== DMXL1 (DmX-like protein 1), Homo sapiens (entries 1 to 172 of 345) ==

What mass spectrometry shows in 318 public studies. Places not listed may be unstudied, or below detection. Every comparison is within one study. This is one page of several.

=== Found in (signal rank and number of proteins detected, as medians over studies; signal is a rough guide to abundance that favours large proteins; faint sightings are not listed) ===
- D283 Med cells — #360 of 9600 (1 study)
- iPSC-derived retinal pigment epithelium — #530 of 7600 (1 study)
- macrophages — #380 of 3900 (1 study)
- NCI-H929 cells — #710 of 8500 (1 study)
- MFM223 and MDA-MB-231 cells — #700 of 6900 (1 study)
- hCMEC/D3 cells — #600 of 3200 (1 study)
- kidney tubulointerstitium — #910 of 6800 (1 study)
- perirhinal cortex — #890 of 4900 (1 study)
- prefrontal cortex — #1200 of 8500 (1 study)
- renal proximal tubular epithelial cells (Homo sapiens with BK polyomavirus) — #1200 of 7500 (1 study)
- transplanted colon organoids — #1100 of 6700 (1 study)
- colon organoids — #1200 of 7500 (1 study)
- renal proximal tubular epithelial cells — #1200 of 7500 (1 study)
- CA1 region of hippocampus — #1100 of 5300 (1 study)
- OCI-Ly1 cells — #1400 of 7900 (1 study)
- kidney cortex — #1300 of 6200 (1 study)
- retinal pigment epithelium — #1400 of 7100 (1 study)
- cultured breast cell line — #1500 of 6900 (1 study)
- colon goblet cells — #1500 of 6800 (1 study)
- SK-MEL-28 cells — #2000 of 11000 (1 study)
- JJN-3 cells — #1800 of 8400 (1 study)
- sperm — #1200 of 4000 (5 studies, 240 to 2700)
- circulating osteoprogenitor cells — #1000 of 2900 (1 study)
- white matter — #1600 of 6900 (1 study)
- HEK293T cells (Homo sapiens with Severe acute respiratory syndrome coronavirus 2) — #1500 of 5200 (1 study)
- VCaP cells — #1700 of 7100 (1 study)
- SCaBER cells — #1500 of 5400 (1 study)
- urothelial cells (Homo sapiens with BK polyomavirus) — #1800 of 7500 (1 study)
- THP-1 macrophages (Homo sapiens with Vaccinia virus) — #1800 of 7200 (1 study)
- lung tumor — #1800 of 6800 (2 studies, 620 to 3000)
- kidney tubular epithelial cells — #2100 of 9200 (1 study)
- kidney tubules — #1600 of 5000 (1 study)
- LNCaP AI cells — #1800 of 6700 (1 study)
- parietal cortex — #1400 of 3700 (1 study)
- endothelial colony forming cells — #2200 of 8300 (1 study)
- organotypic epidermis — #1900 of 6700 (1 study)
- iPSC-derived macrophages — #2300 of 9100 (1 study)
- urothelial cells — #2100 of 7500 (1 study)
- esophagus — #1900 of 6000 (1 study)
- kidney — #1600 of 4500 (3 studies, 1400 to 3000)
- UPMD2 cells — #1400 of 3200 (1 study)
- Flp-In 293 cells — #2400 of 7700 (1 study)
- Ishikawa cells — #2300 of 6800 (1 study)
- monocyte-derived macrophages — #2100 of 5700 (3 studies, 1600 to 2500)
- K029A cells — #2300 of 6600 (1 study)
- MEL202 R625G-DEG cells — #2500 of 7900 (1 study)
- tonsil — #2000 of 5000 (1 study)
- iPSC-derived microglia — #2400 of 6700 (2 studies, 1600 to 3200)
- cerebral cortex — #2300 of 6200 (2 studies, 2100 to 2400)
- hippocampus — #2100 of 5000 (2 studies, 1600 to 2600)
- synovial membrane — #2500 of 7000 (1 study)
- glioblastoma cells — #2800 of 8700 (2 studies)
- skin — #2200 of 5200 (1 study)
- NCI-H1568 cells — #2600 of 7200 (1 study)
- occipital cortex — #1900 of 3800 (1 study)
- U937 cells — #2600 of 7300 (1 study)
- mammary xenograft tumor (Homo sapiens with Mus musculus) — #2800 of 8100 (1 study)
- premotor cortex — #1900 of 3700 (1 study)
- BT-474 cells — #2900 of 8000 (2 studies, 470 to 5300)
- 1321N1 cells — #3400 of 11000 (1 study)
- THP-1 macrophages — #2700 of 6300 (2 studies, 1900 to 3400)
- Mast97 cells — #3100 of 8700 (1 study)
- temporal lobe — #2100 of 3800 (1 study)
- platelets — #2000 of 3300 (2 studies, 1900 to 2000)
- NALM-6 cells — #3100 of 8100 (1 study)
- umbilical vein endothelial cells — #2800 of 6500 (1 study)
- Ewing sarcoma cells — #3000 of 7300 (1 study)
- embryoid bodies — #3000 of 7200 (1 study)
- foreskin fibroblasts — #3000 of 7200 (1 study)
- MAST109 cells — #3300 of 8700 (1 study)
- frontal cortex — #2200 of 3900 (2 studies, 1800 to 2700)
- iPSC-derived astrocytes (Homo sapiens with JC polyomavirus) — #3100 of 7600 (1 study)
- HT-29 cells — #3500 of 9400 (2 studies, 1800 to 5200)
- pleura — #2700 of 5500 (1 study)
- KCNR cells — #3400 of 8700 (1 study)
- temporal cortex — #2600 of 4800 (2 studies, 1800 to 3400)
- MM.1S cells — #3300 of 7600 (2 studies, 1800 to 4700)
- LS180 cells — #4000 of 11000 (1 study)
- mesangial cells — #3200 of 6800 (1 study)
- soleus muscle — #2900 of 5800 (1 study)
- K562 cells — #3300 of 7200 (10 studies, middle half 3100 to 4000)
- A549-ACE2 cells — #3100 of 6300 (1 study)
- MDA-MB-468 cells — #3600 of 8800 (2 studies, 2600 to 4600)
- TIG-3 cells — #3200 of 6700 (1 study)
- Flp-In T-REx 293 cells — #3600 of 8300 (1 study)
- A549 cells (Homo sapiens with Influenza A virus) — #3700 of 8800 (2 studies, 3500 to 3900)
- craniopharyngioma — #2800 of 5300 (1 study)
- LNCaP cells — #3200 of 6400 (4 studies, 2500 to 4100)
- ARPE-19 cells — #3600 of 8300 (1 study)
- HaCaT cells (Homo sapiens with Human alphaherpesvirus 1) — #3300 of 6600 (1 study)
- T-REx-293 cells — #3800 of 8900 (1 study)
- KBM-7 cells — #3500 of 7500 (1 study)
- pancreatic neuroendocrine neoplasm — #3400 of 7000 (1 study)
- A-498 cells — #3500 of 7400 (1 study)
- skin fibroblasts — #3500 of 7300 (2 studies, 1500 to 5400)
- SW480 cells — #3700 of 7900 (1 study)
- A549 cells — #3700 of 8100 (5 studies, 2900 to 5400)
- SH-SY5Y cells — #3900 of 9000 (6 studies, 890 to 5500)
- substantia nigra — #2900 of 5000 (2 studies, 2800 to 3100)
- cortical organoids — #3200 of 6100 (1 study)
- naive pluripotent stem cells — #2700 of 4300 (1 study)
- bone marrow plasma cells — #3200 of 5900 (1 study)
- embryonic stem cells — #4000 of 9000 (3 studies, 2900 to 4000)
- hepatocytes — #3000 of 5100 (1 study)
- PANC-1 cells — #3900 of 8400 (3 studies, 3600 to 5900)
- heart left ventricle — #3100 of 5300 (2 studies, 1600 to 4600)
- pelvis bone marrow — #3100 of 5500 (1 study)
- SaOS-2 cells — #3600 of 7000 (1 study)
- cerebellum — #2700 of 3900 (1 study)
- pancreatic tumor — #3900 of 8200 (2 studies, 3500 to 4300)
- T-ALL cells — #3700 of 7500 (1 study)
- peripheral blood mononuclear cells — #3300 of 5900 (3 studies, 1800 to 4100)
- GAMG cells — #3600 of 7000 (2 studies, 2700 to 4500)
- cultured cancer cells — #3900 of 8300 (1 study)
- dentate gyrus — #3000 of 4900 (1 study)
- Merkel cell carcinoma xenograft tumor (Homo sapiens with Mus musculus) — #4500 of 11000 (1 study)
- monocyte-derived mature dendritic cells — #2700 of 3800 (1 study)
- liver — #3600 of 6700 (2 studies, 3000 to 4200)
- HEK293 Flp-In cells — #4000 of 8400 (1 study)
- PC-3 cells — #4200 of 9000 (1 study)
- SW620 cells — #3900 of 7900 (1 study)
- mesenchymal stem cells — #3700 of 6900 (2 studies, 2600 to 4800)
- Jurkat cells — #4100 of 8400 (3 studies, 1900 to 4600)
- osteoblasts — #3800 of 7100 (1 study)
- HEK293 cells — #4000 of 7900 (14 studies, middle half 3400 to 5200)
- Huh7 cells — #4200 of 8700 (4 studies, 3000 to 6000)
- Caco-2 cells — #3800 of 7100 (2 studies, 2900 to 4800)
- HAP1 cells — #3900 of 7200 (7 studies, 1400 to 5100)
- melanoma — #3900 of 7400 (2 studies, 3500 to 4400)
- DAOY cells — #3800 of 7000 (1 study)
- valve interstitial cells — #4000 of 7600 (1 study)
- MIA PaCa-2 cells — #3900 of 7000 (3 studies, 3600 to 5400)
- induced pluripotent stem cells — #4100 of 7800 (11 studies, middle half 3100 to 4600)
- OVCAR-8 cells — #3600 of 6000 (1 study)
- 22Rv1 cells — #4000 of 7300 (1 study)
- SW1463 cells — #4300 of 8600 (1 study)
- BT-549 cells — #4000 of 7200 (2 studies, 3900 to 4100)
- trophectoderm-like cells — #4400 of 8600 (1 study)
- brain — #3400 of 5100 (1 study)
- cerebral organoids — #3800 of 6600 (2 studies, 2400 to 5200)
- U2OS cells — #4400 of 8700 (3 studies, 4200 to 5100)
- lung — #4500 of 8800 (3 studies, 1800 to 4600)
- HCT116 cells — #4500 of 9000 (3 studies, 4300 to 5000)
- LX-2 cells — #4100 of 7300 (2 studies, 3900 to 4300)
- A549-ACE2 cells (Homo sapiens with Severe acute respiratory syndrome coronavirus 2) — #3700 of 6000 (2 studies, 3600 to 3800)
- HMC3 cells — #4400 of 8200 (1 study)
- anterior lens capsule — #3600 of 5500 (1 study)
- iPSC-derived dopaminergic neurons — #4500 of 8800 (1 study)
- induced neurons — #4200 of 7600 (3 studies, 3000 to 5300)
- iPSC-derived neurons — #4400 of 8100 (3 studies, 3300 to 5000)
- bone marrow mesenchymal stem cells — #4100 of 7100 (1 study)
- SK-MEL-2 cells — #4000 of 6600 (1 study)
- HMy2.C1R cells — #4400 of 7700 (1 study)
- 293T cells (Homo sapiens with Severe acute respiratory syndrome coronavirus 2) — #4300 of 7600 (1 study)
- A673 cells — #4000 of 6300 (1 study)
- DLD-1 cells — #4700 of 8900 (3 studies, 3600 to 5300)
- MD55A3 cells — #4400 of 7700 (1 study)
- lymphoma cell lines — #4800 of 9100 (1 study)
- differentiated neural progenitor cells — #3900 of 5900 (1 study)
- placenta barrier model — #4200 of 7000 (1 study)
- 293T cells — #4400 of 7600 (1 study)
- glioma stem cells — #4700 of 8500 (2 studies, 3100 to 6200)
- BT-20 cells — #4600 of 8100 (1 study)
- iPSC-derived neuronal cells — #4500 of 7600 (1 study)
- HEK293T cells — #4400 of 7300 (13 studies, middle half 3200 to 5000)
- Hs 578T cells — #3800 of 5500 (1 study)
- MCF10A cells — #4400 of 7400 (3 studies, 4100 to 5000)
- iPSC-derived cardiomyocytes — #4800 of 8600 (2 studies, 4000 to 5600)
- hTERT RPE-1 cells — #4600 of 7800 (2 studies, 4400 to 4800)
- LS1034 cells — #4700 of 7900 (1 study)
- LP-1 cells — #4700 of 8100 (1 study)
- T47D cells — #4400 of 6900 (1 study)